# DJP1, Djp1p in Candida albicans [A0A1D8PEX2]

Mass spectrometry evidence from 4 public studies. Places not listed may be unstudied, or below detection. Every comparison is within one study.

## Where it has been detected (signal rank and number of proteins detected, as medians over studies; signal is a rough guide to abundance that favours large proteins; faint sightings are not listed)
  cultured cells | #1500 of 3600 (3 studies, 1400 to 1700)
  bone marrow-derived macrophages (Mus musculus with Candida albicans) | #5600 of 9300 (1 study)

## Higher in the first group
  Lee medium vs YNB minimal medium, in Candida albicans SC5314 cells: 2.8-fold (n=4)